## CICDH, Cytosolic isocitrate dehydrogenase [NADP], Arabidopsis thaliana

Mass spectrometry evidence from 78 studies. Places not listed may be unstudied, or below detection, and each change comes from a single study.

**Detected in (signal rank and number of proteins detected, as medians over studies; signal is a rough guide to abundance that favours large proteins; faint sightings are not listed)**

• cell suspension culture | no. 53 of 4800 (1 study)
• leaf epidermis (Arabidopsis thaliana with Fusarium graminearum) | no. 62 of 3600 (1 study)
• root | no. 80 of 4800 (7 studies, 33 to 460)
• embryo | no. 54 of 1900 (1 study)
• leaf epidermis | no. 92 of 3700 (1 study)
• seedling | no. 94 of 3800 (20 studies, middle half 59 to 130)
• seedling (Arabidopsis thaliana with Actinacidiphila cocklensis) | no. 75 of 2400 (1 study)
• cultured cells | no. 93 of 3500 (3 studies, 45 to 360)
• seedling (Arabidopsis thaliana with Actinacidiphila bryophytorum) | no. 79 of 2400 (1 study)
• whole plant | no. 130 of 4600 (5 studies, 20 to 1000)
• rosette | no. 98 of 2500 (5 studies, 55 to 530)
• mature pollen | no. 150 of 3700 (1 study)
• dry seed | no. 130 of 2800 (1 study)
• leaf | no. 160 of 2100 (17 studies, middle half 130 to 180)
• shoot | no. 280 of 4400 (5 studies, 120 to 480)
• seed | no. 250 of 1400 (3 studies, 80 to 270)
• leaf trichomes | no. 390 of 940 (1 study)

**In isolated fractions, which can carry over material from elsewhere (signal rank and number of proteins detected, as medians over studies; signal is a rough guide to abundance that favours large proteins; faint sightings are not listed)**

• hypocotyl, cytosol | no. 21 of 2900 (1 study)
• cotyledon, soluble fraction | no. 39 of 1800 (1 study)
• leaf, apoplastic fluid | no. 35 of 1300 (1 study)
• leaf apoplast, apoplastic fluid (Arabidopsis thaliana with Albugo candida) | no. 130 of 2000 (1 study)
• leaf, Golgi apparatus | no. 77 of 730 (1 study)
• cell suspension culture, soluble fraction | no. 220 of 6000 (1 study)
• leaf apoplast, apoplastic fluid (Arabidopsis thaliana with Albugo laibachii) | no. 150 of 2000 (1 study)
• leaf, ammonium sulfate fraction | no. 130 of 1300 (1 study)
• cultured cells, clathrin-coated vesicles | no. 200 of 3400 (1 study)
• leaf, membranes | no. 170 of 2000 (2 studies, 130 to 210)
• leaf apoplast, apoplastic fluid | no. 140 of 1400 (2 studies, 130 to 160)
• seed, monosomes | no. 330 of 6300 (1 study)
• seed, polysomes | no. 340 of 5300 (1 study)
• root, plasma membrane | no. 480 of 4800 (1 study)
• inflorescence, nuclei-enriched extract | no. 490 of 3200 (1 study)
• chloroplasts | no. 810 of 3700 (1 study)

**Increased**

• G. diazotrophicus PAL5 volatiles (21 days) vs no volatiles, in roots of Arabidopsis thaliana seedlings: 4.1× (n=3)
• Cvi-0 vs Col-0, imbibed seeds, monosomal fraction, in seeds of Arabidopsis thaliana accession Cvi-0 vs seeds of Arabidopsis thaliana accession Col-0: 2× (n=3)

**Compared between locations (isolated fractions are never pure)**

• purified trichomes vs trichome-depleted leaf, in Arabidopsis thaliana: 14× lower (n=4)

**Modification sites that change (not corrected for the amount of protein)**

• K149 ubiquitination (K-ε-GG) (Q9SRZ6): dexamethasone (10 µM, 6 h, VND7 induction) vs mock, in VND7-VP16-GR line, in 10-day-old Arabidopsis thaliana seedlings: 2× lower (n=4)
• K321 ubiquitination (K-ε-GG) (Q9SRZ6): dexamethasone (10 µM, 6 h, VND7 induction) vs mock, in VND7-VP16-GR line, in 10-day-old Arabidopsis thaliana seedlings: 1.9× lower (n=4)
• K384 ubiquitination (K-ε-GG) (Q9SRZ6): dexamethasone (10 µM, 6 h, VND7 induction) vs mock, in VND7-VP16-GR line, in 10-day-old Arabidopsis thaliana seedlings: 1.7× lower (n=4)
• K68 ubiquitination (K-ε-GG) (Q9SRZ6): dexamethasone (10 µM, 6 h, VND7 induction) vs mock, in VND7-VP16-GR line, in 10-day-old Arabidopsis thaliana seedlings: 1.7× lower (n=4)